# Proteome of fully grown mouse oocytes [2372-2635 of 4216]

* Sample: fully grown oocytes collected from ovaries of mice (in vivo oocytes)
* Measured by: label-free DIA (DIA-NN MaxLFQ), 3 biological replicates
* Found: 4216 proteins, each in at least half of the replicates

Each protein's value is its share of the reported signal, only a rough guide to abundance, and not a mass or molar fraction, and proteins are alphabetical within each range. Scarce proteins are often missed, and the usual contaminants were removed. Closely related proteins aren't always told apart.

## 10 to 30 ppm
gene,accession,name
Abcf2,Q99LE6,ATP-binding cassette sub-family F member 2
Abl2,B2RQ57,Tyrosine-protein kinase
Acaca,Q5SWU9,Acetyl-CoA carboxylase 1
Acadm,P45952,"Medium-chain specific acyl-CoA dehydrogenase, mitochondrial"
Acd,Q5EE38,Adrenocortical dysplasia protein
Acin1,Q9JIX8,Apoptotic chromatin condensation inducer in the nucleus
Adprm,Q99KS6,Manganese-dependent ADP-ribose/CDP-alcohol diphosphatase
Aftph,Q80WT5,Aftiphilin
Ago2,Q8CJG0,Protein argonaute-2
Aldh1l1,Q8R0Y6,Cytosolic 10-formyltetrahydrofolate dehydrogenase
Alg2,Q9DBE8,"Alpha-1,3/1,6-mannosyltransferase ALG2"
Alyref,O08583,THO complex subunit 4
Ankrd13a,Q80UP5,Ankyrin repeat domain-containing protein 13A
Anxa11,P97384,Annexin A11
Ap3m1,Q9JKC8,AP-3 complex subunit mu-1
Apip,Q9WVQ5,Methylthioribulose-1-phosphate dehydratase
B3glct,Q8BHT6,"Beta-1,3-glucosyltransferase"
Bckdhb,Q6P3A8,"2-oxoisovalerate dehydrogenase subunit beta, mitochondrial"
Bcs1l,Q9CZP5,Mitochondrial chaperone BCS1
Bdh1,Q80XN0,"D-beta-hydroxybutyrate dehydrogenase, mitochondrial"
Blvrb,Q923D2,Flavin reductase (NADPH)
Bms1,Q6PGF5,"BMS1 homolog, ribosome assembly protein (Yeast)"
Brap,Q99MP8,BRCA1-associated protein
Btbd10,E9Q6Y9,BTB domain containing 10
Cbr4,Q91VT4,3-oxoacyl-[acyl-carrier-protein] reductase
Ccdc186,Q8C9S4,Coiled-coil domain-containing protein 186
Ccdc69,Q3TCJ8,Coiled-coil domain-containing protein 69
Ccdc88c,Q6VGS5,Protein Daple
Ccdc90b,Q8C3X2,"Coiled-coil domain-containing protein 90B, mitochondrial"
Ccno,P0C242,Cyclin-O
Cdh3,P10287,Cadherin-3
Cdk11b,P24788,Cyclin-dependent kinase 11B
Chd1l,Q9CXF7,Chromodomain-helicase-DNA-binding protein 1-like
Chn1,Q91V57,N-chimaerin
Ciao1,Q99KN2,Probable cytosolic iron-sulfur protein assembly protein CIAO1
Clptm1l,Q8BXA5,Lipid scramblase CLPTM1L
Cnbp,P53996,CCHC-type zinc finger nucleic acid binding protein
Cnot6l,Q8VEG6,CCR4-NOT transcription complex subunit 6-like
Cpsf1,A0A2R8VK76,Cleavage and polyadenylation specificity factor subunit 1
Crybg1,A0A0G2JG52,Crystallin beta-gamma domain containing 1
Dcaf6,Q9DC22,DDB1- and CUL4-associated factor 6
Ddhd2,Q80Y98,Triacylglycerol hydrolase DDHD2
Ddi2,A2ADY9,Protein DDI1 homolog 2
Deptor,Q570Y9,DEP domain-containing mTOR-interacting protein
Dnajc3,Q91YW3,DnaJ homolog subfamily C member 3
Dnm3,Q8BZ98,Dynamin-3
Dock9,Q8BIK4,Dedicator of cytokinesis protein 9
Dr1,Q91WV0,Protein Dr1
Dsp,E9Q557,Desmoplakin
Dtnbp1,Q91WZ8,Dysbindin
Ears2,Q9CXJ1,"Nondiscriminating glutamyl-tRNA synthetase EARS2, mitochondrial"
Edem2,Q8BJT9,ER degradation-enhancing alpha-mannosidase-like protein 2
Edem3,A0A087WQK5,"alpha-1,2-Mannosidase"
Eif2b5,Q8CHW4,Translation initiation factor eIF2B subunit epsilon
Elapor2,Q3UZV7,Endosome/lysosome-associated apoptosis and autophagy regulator family member 2
Elp3,Q9CZX0,Elongator complex protein 3
Ephb4,P54761,Ephrin type-B receptor 4
Epn1,Q80VP1,Epsin-1
Erlec1,Q8VEH8,Endoplasmic reticulum lectin 1
Erlin1,Q91X78,Erlin-1
Espl1,P60330,Separin
Esyt2,Q3TZZ7,Extended synaptotagmin-2
Ewsr1,Q61545,RNA-binding protein EWS
Exosc4,Q921I9,Exosome complex component RRP41
Ezr,P26040,Ezrin
Faim,Q9WUD8,Fas apoptotic inhibitory molecule 1
Fam118b,Q8C569,Protein FAM118B
Fam91a1,Q3UVG3,Protein FAM91A1
Fbxo21,Q8VDH1,F-box only protein 21
Fhod3,Q76LL6,FH1/FH2 domain-containing protein 3
Fibp,Q9JI19,Acidic fibroblast growth factor intracellular-binding protein
Flcn,Q8QZS3,Folliculin
Fut11,Q8BHC9,GDP-fucose protein O-fucosyltransferase 4
Fzr1,Q9R1K5,Fizzy-related protein homolog
Galnt2,Q6PB93,Polypeptide N-acetylgalactosaminyltransferase 2
Galt,Q03249,Galactose-1-phosphate uridylyltransferase
Gfm2,Q8R2Q4,"Ribosome-releasing factor 2, mitochondrial"
Gigyf2,Q6Y7W8,GRB10-interacting GYF protein 2
Gns,Q8BFR4,N-acetylglucosamine-6-sulfatase
Golga3,A0A0R4J1H6,Golgin A3
Gpx4,O70325,Phospholipid hydroperoxide glutathione peroxidase GPX4
Gsk3a,Q2NL51,Glycogen synthase kinase-3 alpha
Gstm2,P15626,Glutathione S-transferase Mu 2
Haus2,Q9CQS9,HAUS augmin-like complex subunit 2
Hdgfl2,Q3UMU9,Hepatoma-derived growth factor-related protein 2
Hdhd5,Q91WM2,Haloacid dehalogenase-like hydrolase domain-containing 5
Herc1,E9PZP8,HECT-type E3 ubiquitin transferase
Hmgn5,Q9JL35,High mobility group nucleosome-binding domain-containing protein 5
Hnrnpf,Q9Z2X1,Heterogeneous nuclear ribonucleoprotein F
Hps5,P59438,BLOC-2 complex member HPS5
Hspa12a,Q8K0U4,Heat shock 70 kDa protein 12A
Hspa13,Q8BM72,Heat shock 70 kDa protein 13
Hyi,Q8R1F5,Putative hydroxypyruvate isomerase
Hykk,Q5U5V2,Hydroxylysine kinase
Iap,P03975,IgE-binding protein
Igsf8,Q8R366,Immunoglobulin superfamily member 8
Ilvbl,Q8BU33,2-hydroxyacyl-CoA lyase 2
Ipo11,Q8K2V6,Importin-11
Iqgap2,Q3UQ44,Ras GTPase-activating-like protein IQGAP2
Jam2,Q9JI59,Junctional adhesion molecule B
Kiaa0513,Q8R0A7,Uncharacterized protein KIAA0513
Kif3a,P28741,Kinesin-like protein KIF3A
Lamc2,G5E874,Laminin subunit gamma-2
Lig3,P97386,DNA ligase 3
Lin7b,O88951,Protein lin-7 homolog B
Lipt2,Q9D009,"Octanoyl-[acyl-carrier-protein]:protein N-octanoyltransferase LIPT2, mitochondrial"
Lnx2,Q91XL2,Ligand of Numb protein X 2
Lrrc8e,Q66JT1,Volume-regulated anion channel subunit LRRC8E
Ltn1,Q6A009,E3 ubiquitin-protein ligase listerin
Luc7l3,Q5SUF2,Luc7-like protein 3
Lypla1,P97823,Acyl-protein thioesterase 1
Macroh2a1,Q9QZQ8,Core histone macro-H2A.1
Mccc1,Q99MR8,"Methylcrotonoyl-CoA carboxylase subunit alpha, mitochondrial"
Micos13,Q8R404,MICOS complex subunit MIC13
Minpp1,Q9Z2L6,Multiple inositol polyphosphate phosphatase 1
Mkrn2,Q9ERV1,E3 ubiquitin-protein ligase makorin-2
Mlh1,Q9JK91,DNA mismatch repair protein Mlh1
Mre11,Q61216,Double-strand break repair protein MRE11
Mrpl1,Q99N96,Large ribosomal subunit protein uL1m
Mrpl21,Q9D1N9,Large ribosomal subunit protein bL21m
Mrpl28,Q9D1B9,Large ribosomal subunit protein bL28m
Mrpl46,Q9EQI8,Large ribosomal subunit protein mL46
Mrpl47,Q8K2Y7,Large ribosomal subunit protein uL29m
Mrs2,Q5NCE8,"Magnesium transporter MRS2 homolog, mitochondrial"
Mtrex,Q9CZU3,Exosome RNA helicase MTR4
Mtx1,P47802,Metaxin-1
Mvb12a,Q78HU3,Multivesicular body subunit 12A
Nae1,Q8VBW6,NEDD8-activating enzyme E1 regulatory subunit
Ndufb8,Q9D6J5,"NADH dehydrogenase [ubiquinone] 1 beta subcomplex subunit 8, mitochondrial"
Ndufs4,E9QPX3,"NADH dehydrogenase [ubiquinone] iron-sulfur protein 4, mitochondrial"
Necap1,Q9CR95,Adaptin ear-binding coat-associated protein 1
Nf1,Q04690,Neurofibromin
Nlrp9c,Q66X01,"NACHT, LRR and PYD domains-containing protein 9C"
Nmt1,O70310,Glycylpeptide N-tetradecanoyltransferase 1
Nudt16,Q6P3D0,U8 snoRNA-decapping enzyme
Nup188,Q6ZQH8,Nucleoporin NUP188
Nup35,Q8R4R6,Nucleoporin NUP35
Odr4,Q4PJX1,Protein odr-4 homolog
Olah,Q8R197,"S-acyl fatty acid synthase thioesterase, medium chain"
Orc3,Q9JK30,Origin recognition complex subunit 3
Orc4,O88708,Origin recognition complex subunit 4
Pan3,Q640Q5,PAN2-PAN3 deadenylation complex subunit Pan3
Pde12,Q3TIU4,"2',5'-phosphodiesterase 12"
Pdia5,Q921X9,Protein disulfide-isomerase A5
Pdlim1,O70400,PDZ and LIM domain protein 1
Pdzd11,Q9CZG9,PDZ domain-containing protein 11
Pelo,Q80X73,Protein pelota homolog
Pex7,P97865,Peroxisomal targeting signal 2 receptor
Pgp,Q8CHP8,Glycerol-3-phosphate phosphatase
Phykpl,Q8R1K4,5-phosphohydroxy-L-lysine phospho-lyase
Pip5k1c,O70161,Phosphatidylinositol 4-phosphate 5-kinase type-1 gamma
Pls3,Q99K51,Plastin-3
Pnpo,Q91XF0,Pyridoxine-5'-phosphate oxidase
Pnpt1,Q8K1R3,"Polyribonucleotide nucleotidyltransferase 1, mitochondrial"
Poc1a,Q8JZX3,POC1 centriolar protein homolog A
Pold1,P52431,DNA polymerase delta catalytic subunit
Pole,Q9WVF7,DNA polymerase epsilon catalytic subunit A
Polr1c,P52432,DNA-directed RNA polymerases I and III subunit RPAC1
Polr2b,Q8CFI7,DNA-directed RNA polymerase II subunit RPB2
Polr3b,P59470,DNA-directed RNA polymerase III subunit RPC2
Ppp1r12a,Q9DBR7,Protein phosphatase 1 regulatory subunit 12A
Ppp2r2d,Q925E7,Serine/threonine-protein phosphatase 2A 55 kDa regulatory subunit B delta isoform
Ppp4r1,Q8K2V1,Serine/threonine-protein phosphatase 4 regulatory subunit 1
Ppp4r3a,Q6P2K6,Serine/threonine-protein phosphatase 4 regulatory subunit 3A
Prickle1,Q3U5C7,Prickle-like protein 1
Prkacb,P68181,cAMP-dependent protein kinase catalytic subunit beta
Prpf3,Q922U1,U4/U6 small nuclear ribonucleoprotein Prp3
Prpf31,Q8CCF0,U4/U6 small nuclear ribonucleoprotein Prp31
Prrc1,Q3UPH1,Protein PRRC1
Prxl2b,Q9DB60,Prostamide/prostaglandin F synthase
Psma6,Q9QUM9,Proteasome subunit alpha type-6
Psmb3,Q9R1P1,Proteasome subunit beta type-3
Pstpip1,P97814,Proline-serine-threonine phosphatase-interacting protein 1
Pstpip2,Q99M15,Proline-serine-threonine phosphatase-interacting protein 2
Ptbp1,P17225,Polypyrimidine tract-binding protein 1
Ptcd2,Q8R3K3,"Pentatricopeptide repeat-containing protein 2, mitochondrial"
Ptk2,A0A5F8MPY3,Focal adhesion kinase 1
Ptk7,Q8BKG3,Inactive tyrosine-protein kinase 7
Ptprj,Q64455,Receptor-type tyrosine-protein phosphatase eta
R3hdm2,Q80TM6,R3H domain-containing protein 2
Rab33b,O35963,Ras-related protein Rab-33B
Rabgef1,Q9JM13,Rab5 GDP/GTP exchange factor
Rb1cc1,Q9ESK9,RB1-inducible coiled-coil protein 1
Rbm14,Q8C2Q3,RNA-binding protein 14
Rbm24,D3Z4I3,RNA-binding protein 24
Rfc1,P35601,Replication factor C subunit 1
Rfpl4a,Q8VH31,Ret finger protein-like 4A
Rnf11,Q9QYK7,RING finger protein 11
Rpap3,Q9D706,RNA polymerase II-associated protein 3
Rps23,P62267,Small ribosomal subunit protein uS12
Rpusd4,Q9CWX4,"Pseudouridylate synthase RPUSD4, mitochondrial"
Rufy2,Q8R4C2,RUN and FYVE domain-containing protein 2
Rufy3,Q9D394,Protein RUFY3
Safb2,Q80YR5,Scaffold attachment factor B2
Scarb1,Q61009,Scavenger receptor class B member 1
Serbp1,Q9CY58,SERPINE1 mRNA-binding protein 1
Set,Q9EQU5,Protein SET
Sf3b4,Q8QZY9,Splicing factor 3B subunit 4
Sfn,O70456,14-3-3 protein sigma
Sfpq,Q8VIJ6,"Splicing factor, proline- and glutamine-rich"
Sgsm1,Q8BPQ7,Small G protein signaling modulator 1
Shmt1,P50431,"Serine hydroxymethyltransferase, cytosolic"
Sirt5,Q8K2C6,"NAD-dependent protein deacylase sirtuin-5, mitochondrial"
Slc25a11,Q9CR62,Mitochondrial 2-oxoglutarate/malate carrier protein
Slc25a13,Q9QXX4,"Electrogenic aspartate/glutamate antiporter SLC25A13, mitochondrial"
Smarcc1,P97496,SWI/SNF complex subunit SMARCC1
Smarcd2,Q99JR8,SWI/SNF-related matrix-associated actin-dependent regulator of chromatin subfamily D member 2
Smarce1,O54941,SWI/SNF-related matrix-associated actin-dependent regulator of chromatin subfamily E member 1
Smchd1,Q6P5D8,Structural maintenance of chromosomes flexible hinge domain-containing protein 1
Smg8,Q8VE18,Nonsense-mediated mRNA decay factor SMG8
Smpdl3b,P58242,Acid sphingomyelinase-like phosphodiesterase 3b
Spry4,Q9WTP2,Protein sprouty homolog 4
Stk3,Q9JI10,Serine/threonine-protein kinase 3
Ston2,E9PXP7,Stonin-2
Strn4,P58404,Striatin-4
Stx12,Q9ER00,Syntaxin-12
Stx6,Q9JKK1,Syntaxin-6
Stxbp3,Q60770,Syntaxin-binding protein 3
Stxbp6,Q8R3T5,Syntaxin-binding protein 6
Sumf2,Q8BPG6,Inactive C-alpha-formylglycine-generating enzyme 2
Sympk,Q80X82,Symplekin
Syngr3,Q8R191,Synaptogyrin-3
Syt5,Q9R0N5,Synaptotagmin-5
Sytl2,A0A5F8MPH5,Synaptotagmin-like protein 2
Taf7,Q9R1C0,Transcription initiation factor TFIID subunit 7
Taok1,Q5F2E8,Serine/threonine-protein kinase TAO1
Taok2,Q6ZQ29,Serine/threonine-protein kinase TAO2
Tbc1d13,Q8R3D1,TBC1 domain family member 13
Tbk1,Q9WUN2,Serine/threonine-protein kinase TBK1
Tcn2,O88968,Transcobalamin-2
Tdrd5,Q5VCS6,Tudor domain-containing protein 5
Tep1,P97499,Telomerase protein component 1
Tex2,Q6ZPJ0,Testis-expressed protein 2
Tm9sf1,D3YWH4,Transmembrane 9 superfamily member
Tmsb10,Q6ZWY8,Thymosin beta-10
Tom1l1,Q923U0,TOM1-like protein 1
Tor1a,Q9ER39,Torsin-1A
Triap1,Q9D8Z2,TP53-regulated inhibitor of apoptosis 1
Trim27,Q62158,Zinc finger protein RFP
Trim36,Q80WG7,E3 ubiquitin-protein ligase Trim36
Trim71,Q1PSW8,E3 ubiquitin-protein ligase TRIM71
Tsnax,Q9QZE7,Translin-associated protein X
Ttc27,Q8CD92,Tetratricopeptide repeat protein 27
Ttc39c,Q8VE09,Tetratricopeptide repeat protein 39C
Ttn,A0A5K1VVQ9,Titin
Uap1l1,Q3TW96,UDP-N-acetylhexosamine pyrophosphorylase-like protein 1
Ube4a,G3X9Y5,Ubiquitin conjugation factor E4
Ugdh,O70475,UDP-glucose 6-dehydrogenase
Uqcrfs1,Q9CR68,"Cytochrome b-c1 complex subunit Rieske, mitochondrial"
Usp10,P52479,Ubiquitin carboxyl-terminal hydrolase 10
Usp35,M0QWN7,ubiquitinyl hydrolase 1
Usp38,Q8BW70,Ubiquitin carboxyl-terminal hydrolase 38
Uvrag,Q8K245,UV radiation resistance-associated protein
Uxt,Q9WTZ0,Protein UXT
Vil1,Q62468,Villin-1
Vim,P20152,Vimentin
Vps33b,P59016,Vacuolar protein sorting-associated protein 33B
Vps54,Q5SPW0,Vacuolar protein sorting-associated protein 54
Wdr13,Q91V09,WD repeat-containing protein 13
Wdr77,Q99J09,Methylosome protein WDR77
Wdtc1,Q80ZK9,WD and tetratricopeptide repeats protein 1
Xrcc4,Q924T3,DNA repair protein XRCC4
Zfyve26,Q5DU37,Zinc finger FYVE domain-containing protein 26
Zng1,Q8VEH6,Zinc-regulated GTPase metalloprotein activator 1